Zea mays LOC103630457 (GroES-like zinc-binding alcohol dehydrogenase family protein)

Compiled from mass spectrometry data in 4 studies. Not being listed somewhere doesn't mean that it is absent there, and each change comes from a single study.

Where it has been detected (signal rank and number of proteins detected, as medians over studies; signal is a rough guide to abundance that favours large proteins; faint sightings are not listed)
leaf [rank 1100 of 1700 (1 study)]
root [rank 2300 of 3700 (2 studies, 1100 to 3500)]

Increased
RuBisCO-depleted leaf extracts of maize inbred B73; drought (10 days) vs well-watered, in inbred B73: 1.6-fold (n=3)